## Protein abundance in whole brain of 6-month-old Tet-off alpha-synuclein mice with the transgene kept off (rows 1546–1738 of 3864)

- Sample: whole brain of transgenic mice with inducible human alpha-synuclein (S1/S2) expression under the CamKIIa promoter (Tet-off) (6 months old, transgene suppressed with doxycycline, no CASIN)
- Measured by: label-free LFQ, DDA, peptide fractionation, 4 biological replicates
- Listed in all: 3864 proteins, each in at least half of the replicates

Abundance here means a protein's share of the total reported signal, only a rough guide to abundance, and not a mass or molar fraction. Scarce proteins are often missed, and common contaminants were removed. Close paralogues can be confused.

| rank | gene | name | amount (ppm) | detected in |
| --- | --- | --- | --- | --- |
| 1546 | Kyat3 | Kynurenine--oxoglutarate transaminase 3 | 61 | 4/4 |
| 1547 | Herc4 | Probable E3 ubiquitin-protein ligase HERC4 | 61 | 4/4 |
| 1548 | Sh3glb1 | Endophilin-B1 | 61 | 4/4 |
| 1549 | Strn | Striatin | 60 | 4/4 |
| 1550 | Niban2 | Protein Niban 2 | 60 | 4/4 |
| 1551 | Tagln2 | Transgelin-2 | 60 | 4/4 |
| 1552 | Hdac2 | Histone deacetylase 2 | 60 | 4/4 |
| 1553 | Tbcc | Tubulin-specific chaperone C | 60 | 4/4 |
| 1554 | Csk | Tyrosine-protein kinase CSK | 60 | 4/4 |
| 1555 | Arpp21 | cAMP-regulated phosphoprotein 21 | 60 | 3/4 |
| 1556 | Uchl5 | Ubiquitin carboxyl-terminal hydrolase isozyme L5 | 60 | 4/4 |
| 1557 | Stat3 | Signal transducer and activator of transcription 3 | 60 | 4/4 |
| 1558 | Exoc7 | Exocyst complex component 7 | 60 | 4/4 |
| 1559 | Nefl | Neurofilament light polypeptide | 59 | 4/4 |
| 1560 | Mecr | Enoyl-[acyl-carrier-protein] reductase, mitochondrial | 59 | 4/4 |
| 1561 | Hpcal1 | Hippocalcin-like protein 1 | 59 | 4/4 |
| 1562 | Prkar1a | cAMP-dependent protein kinase type I-alpha regulatory subunit | 59 | 4/4 |
| 1563 | Ggct | Gamma-glutamylcyclotransferase | 59 | 4/4 |
| 1564 | Abcf3 | ATP-binding cassette sub-family F member 3 | 59 | 4/4 |
| 1565 | Cfap36 | Cilia- and flagella-associated protein 36 | 59 | 4/4 |
| 1566 | Cops7b | COP9 signalosome complex subunit 7b | 59 | 4/4 |
| 1567 | Gpcpd1 | Glycerophosphocholine phosphodiesterase GPCPD1 | 59 | 4/4 |
| 1568 | Strn4 | Striatin-4 | 59 | 4/4 |
| 1569 | Fam98b | Protein FAM98B | 59 | 4/4 |
| 1570 | Por | NADPH--cytochrome P450 reductase | 59 | 4/4 |
| 1571 | Wipi2 | WD repeat domain phosphoinositide-interacting protein 2 | 59 | 4/4 |
| 1572 | Sqstm1 | Sequestosome-1 | 59 | 4/4 |
| 1573 | Sar1b | Small COPII coat GTPase SAR1B | 58 | 4/4 |
| 1574 | Larp1 | La-related protein 1 | 58 | 4/4 |
| 1575 | Akt3 | RAC-gamma serine/threonine-protein kinase | 58 | 4/4 |
| 1576 | Gsdme | Gasdermin-E | 58 | 4/4 |
| 1577 | Psmd9 | 26S proteasome non-ATPase regulatory subunit 9 | 58 | 4/4 |
| 1578 | Mccc1 | Methylcrotonoyl-CoA carboxylase subunit alpha, mitochondrial | 58 | 4/4 |
| 1579 | Enah | Protein enabled homolog | 58 | 4/4 |
| 1580 | Hip1r | Huntingtin-interacting protein 1-related protein | 58 | 4/4 |
| 1581 | Rabep1 | Rab GTPase-binding effector protein 1 | 58 | 4/4 |
| 1582 | Umps | Uridine 5'-monophosphate synthase | 58 | 4/4 |
| 1583 | Ap1s1 | AP-1 complex subunit sigma-1A | 58 | 4/4 |
| 1584 | Eif3c | Eukaryotic translation initiation factor 3 subunit C | 57 | 4/4 |
| 1585 | Nova2 | RNA-binding protein Nova-2 | 57 | 4/4 |
| 1586 | Hpcal4 | Hippocalcin-like protein 4 | 57 | 4/4 |
| 1587 | Map2k6 | Dual specificity mitogen-activated protein kinase kinase 6 | 57 | 4/4 |
| 1588 | Aldh1b1 | Aldehyde dehydrogenase X, mitochondrial | 57 | 4/4 |
| 1589 | Rab6b | Ras-related protein Rab-6B | 57 | 4/4 |
| 1590 | Uck1 | Uridine-cytidine kinase 1 | 57 | 4/4 |
| 1591 | Trappc14 | Trafficking protein particle complex subunit 14 | 57 | 4/4 |
| 1592 | Ppp1r17 | Protein phosphatase 1 regulatory subunit 17 | 57 | 4/4 |
| 1593 | Mical3 | [F-actin]-monooxygenase MICAL3 | 57 | 4/4 |
| 1594 | Rab11fip5 | Rab11 family-interacting protein 5 | 57 | 4/4 |
| 1595 | Echdc1 | Ethylmalonyl-CoA decarboxylase | 57 | 4/4 |
| 1596 | Exoc5 | Exocyst complex component 5 | 56 | 4/4 |
| 1597 | Prex1 | Phosphatidylinositol 3,4,5-trisphosphate-dependent Rac exchanger 1 protein | 56 | 4/4 |
| 1598 | Ptk2 | Focal adhesion kinase 1 | 56 | 4/4 |
| 1599 | Cryl1 | Lambda-crystallin homolog | 56 | 4/4 |
| 1600 | Pdk3 | [Pyruvate dehydrogenase (acetyl-transferring)] kinase isozyme 3, mitochondrial | 56 | 4/4 |
| 1601 | Atp1a1 | Sodium/potassium-transporting ATPase subunit alpha-1 | 56 | 4/4 |
| 1602 | Inpp5j | Phosphatidylinositol 4,5-bisphosphate 5-phosphatase A | 56 | 4/4 |
| 1603 | Cad | Multifunctional protein CAD | 56 | 4/4 |
| 1604 | Kazn | Kazrin | 56 | 4/4 |
| 1605 | Fntb | Protein farnesyltransferase subunit beta | 56 | 4/4 |
| 1606 | Gapvd1 | GTPase-activating protein and VPS9 domain-containing protein 1 | 56 | 4/4 |
| 1607 | Usp8 | Ubiquitin carboxyl-terminal hydrolase 8 | 56 | 4/4 |
| 1608 | Ppt1 | Palmitoyl-protein thioesterase 1 | 55 | 4/4 |
| 1609 | Myg1 | MYG1 exonuclease | 55 | 4/4 |
| 1610 | Gid8 | Glucose-induced degradation protein 8 homolog | 55 | 4/4 |
| 1611 | Pls1 | Plastin-1 | 55 | 4/4 |
| 1612 | Ubxn1 | UBX domain-containing protein 1 | 55 | 4/4 |
| 1613 | Cmbl | Carboxymethylenebutenolidase homolog | 55 | 4/4 |
| 1614 | Mtss2 | Protein MTSS 2 | 55 | 4/4 |
| 1615 | Reep2 | Receptor expression-enhancing protein 2 | 55 | 4/4 |
| 1616 | Ubr3 | E3 ubiquitin-protein ligase UBR3 | 55 | 4/4 |
| 1617 | Rpl13a | Large ribosomal subunit protein uL13 | 55 | 4/4 |
| 1618 | Nptx1 | Neuronal pentraxin-1 | 55 | 4/4 |
| 1619 | Fn3krp | Ketosamine-3-kinase | 55 | 4/4 |
| 1620 | Trmt112 | Multifunctional methyltransferase subunit TRM112-like protein | 55 | 4/4 |
| 1621 | Ptpn23 | Tyrosine-protein phosphatase non-receptor type 23 | 55 | 4/4 |
| 1622 | Thumpd1 | THUMP domain-containing protein 1 | 55 | 4/4 |
| 1623 | Mpp3 | MAGUK p55 subfamily member 3 | 54 | 4/4 |
| 1624 | Irgq | Immunity-related GTPase family Q protein | 54 | 4/4 |
| 1625 | Crbn | Protein cereblon | 54 | 4/4 |
| 1626 | Nfu1 | NFU1 iron-sulfur cluster scaffold homolog, mitochondrial | 54 | 4/4 |
| 1627 | Prkcd | Protein kinase C delta type | 54 | 4/4 |
| 1628 | Chmp4b | Charged multivesicular body protein 4b | 54 | 4/4 |
| 1629 | Mal2 | Protein MAL2 | 54 | 4/4 |
| 1630 | Trim3 | Tripartite motif-containing protein 3 | 54 | 4/4 |
| 1631 | Pef1 | Peflin | 54 | 4/4 |
| 1632 | Copg1 | Coatomer subunit gamma-1 | 54 | 4/4 |
| 1633 | Mmut | Methylmalonyl-CoA mutase, mitochondrial | 54 | 4/4 |
| 1634 | Ttc1 | Tetratricopeptide repeat protein 1 | 54 | 4/4 |
| 1635 | Vps52 | Vacuolar protein sorting-associated protein 52 homolog | 54 | 4/4 |
| 1636 | Sephs1 | Selenide, water dikinase 1 | 54 | 4/4 |
| 1637 | Pclo | Protein piccolo | 54 | 4/4 |
| 1638 | Atg5 | Autophagy protein 5 | 54 | 4/4 |
| 1639 | Cnksr2 | Connector enhancer of kinase suppressor of ras 2 | 54 | 4/4 |
| 1640 | Rab5c | Ras-related protein Rab-5C | 54 | 4/4 |
| 1641 | Dab2ip | Disabled homolog 2-interacting protein | 54 | 4/4 |
| 1642 | Ddhd2 | Triacylglycerol hydrolase DDHD2 | 54 | 4/4 |
| 1643 | Rpl18 | Large ribosomal subunit protein eL18 | 54 | 4/4 |
| 1644 | Pfdn1 | Prefoldin subunit 1 | 54 | 4/4 |
| 1645 | Dclk2 | Serine/threonine-protein kinase DCLK2 | 53 | 4/4 |
| 1646 | Ahcyl2 | Putative adenosylhomocysteinase 3 | 53 | 4/4 |
| 1647 | Dgkb | Diacylglycerol kinase beta | 53 | 4/4 |
| 1648 | Pcca | Propionyl-CoA carboxylase alpha chain, mitochondrial | 53 | 4/4 |
| 1649 | Serpinb1b | Leukocyte elastase inhibitor B | 53 | 4/4 |
| 1650 | Anp32b | Acidic leucine-rich nuclear phosphoprotein 32 family member B | 53 | 4/4 |
| 1651 | Gstk1 | Glutathione S-transferase kappa 1 | 53 | 4/4 |
| 1652 | Rpl5 | Large ribosomal subunit protein uL18 | 53 | 4/4 |
| 1653 | Elmo2 | Engulfment and cell motility protein 2 | 53 | 4/4 |
| 1654 | Ppp6r3 | Serine/threonine-protein phosphatase 6 regulatory subunit 3 | 53 | 4/4 |
| 1655 | Pak3 | Serine/threonine-protein kinase PAK 3 | 53 | 4/4 |
| 1656 | Ilf2 | Interleukin enhancer-binding factor 2 | 53 | 4/4 |
| 1657 | Dgkh | Diacylglycerol kinase eta | 53 | 4/4 |
| 1658 | Rpl32 | Large ribosomal subunit protein eL32 | 53 | 4/4 |
| 1659 | Nrdc | Nardilysin | 53 | 4/4 |
| 1660 | Gmpr | GMP reductase 1 | 53 | 4/4 |
| 1661 | Oplah | 5-oxoprolinase | 53 | 4/4 |
| 1662 | Rpl10a | Large ribosomal subunit protein uL1 | 53 | 4/4 |
| 1663 | Slc1a2 | Excitatory amino acid transporter 2 | 53 | 4/4 |
| 1664 | Elp1 | Elongator complex protein 1 | 53 | 4/4 |
| 1665 | Memo1 | Protein MEMO1 | 53 | 4/4 |
| 1666 | Ube3c | Ubiquitin-protein ligase E3C | 52 | 4/4 |
| 1667 | Spag9 | C-Jun-amino-terminal kinase-interacting protein 4 | 52 | 4/4 |
| 1668 | Hist1h2bp/H2bc12/H2bc4/… | Histone H2B type 1-P | 52 | 4/4 |
| 1669 | Eif3i | Eukaryotic translation initiation factor 3 subunit I | 52 | 4/4 |
| 1670 | Skic8 | Superkiller complex protein 8 | 52 | 4/4 |
| 1671 | Rbsn | Rabenosyn-5 | 52 | 4/4 |
| 1672 | Gas7 | Growth arrest-specific protein 7 | 52 | 4/4 |
| 1673 | Eif2s2 | Eukaryotic translation initiation factor 2 subunit 2 | 52 | 4/4 |
| 1674 | Rcn2 | Reticulocalbin-2 | 52 | 4/4 |
| 1675 | Aldh4a1 | Delta-1-pyrroline-5-carboxylate dehydrogenase, mitochondrial | 52 | 4/4 |
| 1676 | Snx4 | Sorting nexin-4 | 52 | 4/4 |
| 1677 | Exoc3 | Exocyst complex component 3 | 52 | 4/4 |
| 1678 | Vgf | Neurosecretory protein VGF | 52 | 4/4 |
| 1679 | Cttnbp2 | Cortactin-binding protein 2 | 52 | 4/4 |
| 1680 | Hook3 | Protein Hook homolog 3 | 52 | 4/4 |
| 1681 | Bola2 | BolA-like protein 2 | 52 | 4/4 |
| 1682 | Arl2 | ADP-ribosylation factor-like protein 2 | 52 | 4/4 |
| 1683 | Dpp6 | A-type potassium channel modulatory protein DPP6 | 51 | 4/4 |
| 1684 | Tbcd | Tubulin-specific chaperone D | 51 | 4/4 |
| 1685 | Ftl1 | Ferritin light chain 1 | 51 | 4/4 |
| 1686 | Tnks1bp1 | 182 kDa tankyrase-1-binding protein | 51 | 4/4 |
| 1687 | Fto | Alpha-ketoglutarate-dependent dioxygenase FTO | 51 | 4/4 |
| 1688 | Smyd5 | Protein-lysine N-trimethyltransferase SMYD5 | 51 | 4/4 |
| 1689 | Tsc2 | Tuberin | 51 | 4/4 |
| 1690 | Exoc1 | Exocyst complex component 1 | 51 | 4/4 |
| 1691 | Aspscr1 | Tether containing UBX domain for GLUT4 | 51 | 4/4 |
| 1692 | Gnaq | Guanine nucleotide-binding protein G(q) subunit alpha | 51 | 4/4 |
| 1693 | Casp3 | Caspase-3 | 51 | 4/4 |
| 1694 | Mocs3 | Adenylyltransferase and sulfurtransferase MOCS3 | 51 | 4/4 |
| 1695 | Acan | Aggrecan core protein | 51 | 4/4 |
| 1696 | Eif3k | Eukaryotic translation initiation factor 3 subunit K | 51 | 4/4 |
| 1697 | Frmd8 | FERM domain-containing protein 8 | 51 | 4/4 |
| 1698 | Eipr1 | EARP and GARP complex-interacting protein 1 | 51 | 4/4 |
| 1699 | Lhpp | Phospholysine phosphohistidine inorganic pyrophosphate phosphatase | 51 | 4/4 |
| 1700 | Akt1 | RAC-alpha serine/threonine-protein kinase | 51 | 4/4 |
| 1701 | Tcerg1 | Transcription elongation regulator 1 | 51 | 4/4 |
| 1702 | Mtrex | Exosome RNA helicase MTR4 | 51 | 4/4 |
| 1703 | Mapk8ip3 | C-Jun-amino-terminal kinase-interacting protein 3 | 51 | 4/4 |
| 1704 | Tns3 | Tensin-3 | 51 | 4/4 |
| 1705 | Pdap1 | 28 kDa heat- and acid-stable phosphoprotein | 51 | 4/4 |
| 1706 | Rabepk | Rab9 effector protein with kelch motifs | 50 | 4/4 |
| 1707 | Vps35l | VPS35 endosomal protein-sorting factor-like | 50 | 4/4 |
| 1708 | Pcnp | PEST proteolytic signal-containing nuclear protein | 50 | 4/4 |
| 1709 | Nudcd3 | NudC domain-containing protein 3 | 50 | 4/4 |
| 1710 | Nherf1 | Na(+)/H(+) exchange regulatory cofactor NHE-RF1 | 50 | 4/4 |
| 1711 | Shd | SH2 domain-containing adapter protein D | 50 | 4/4 |
| 1712 | Gbe1 | 1,4-alpha-glucan-branching enzyme | 50 | 4/4 |
| 1713 | Dpp9 | Dipeptidyl peptidase 9 | 50 | 4/4 |
| 1714 | Edc4 | Enhancer of mRNA-decapping protein 4 | 50 | 4/4 |
| 1715 | Csad | Cysteine sulfinic acid decarboxylase | 50 | 4/4 |
| 1716 | Nploc4 | Nuclear protein localization protein 4 homolog | 50 | 4/4 |
| 1717 | Flad1 | FAD synthase | 50 | 4/4 |
| 1718 | Dhdh | Trans-1,2-dihydrobenzene-1,2-diol dehydrogenase | 50 | 4/4 |
| 1719 | Pld3 | 5'-3' exonuclease PLD3 | 50 | 4/4 |
| 1720 | Cab39l | Calcium-binding protein 39-like | 50 | 4/4 |
| 1721 | Metap2 | Methionine aminopeptidase 2 | 50 | 4/4 |
| 1722 | Hapln2 | Hyaluronan and proteoglycan link protein 2 | 49 | 4/4 |
| 1723 | Khdrbs1 | KH domain-containing, RNA-binding, signal transduction-associated protein 1 | 49 | 4/4 |
| 1724 | App | Amyloid-beta precursor protein | 49 | 4/4 |
| 1725 | Tusc2 | Tumor suppressor candidate 2 | 49 | 4/4 |
| 1726 | Rpl27a | Large ribosomal subunit protein uL15 | 49 | 4/4 |
| 1727 | Rab39b | Ras-related protein Rab-39B | 49 | 3/4 |
| 1728 | Calu | Calumenin | 49 | 4/4 |
| 1729 | Rps6ka1 | Ribosomal protein S6 kinase alpha-1 | 49 | 4/4 |
| 1730 | Dnaja4 | DnaJ homolog subfamily A member 4 | 49 | 4/4 |
| 1731 | Mark4 | MAP/microtubule affinity-regulating kinase 4 | 49 | 3/4 |
| 1732 | Vps45 | Vacuolar protein sorting-associated protein 45 | 49 | 4/4 |
| 1733 | Shc3 | SHC-transforming protein 3 | 49 | 4/4 |
| 1734 | Ksr1 | Kinase suppressor of Ras 1 | 49 | 4/4 |
| 1735 | Acaa1a/Acaa1b | 3-ketoacyl-CoA thiolase A, peroxisomal | 49 | 4/4 |
| 1736 | Acad10 | Acyl-CoA dehydrogenase family member 10 | 49 | 2/4 |
| 1737 | Rps15 | Small ribosomal subunit protein uS19 | 49 | 4/4 |
| 1738 | Rfk | Riboflavin kinase | 49 | 4/4 |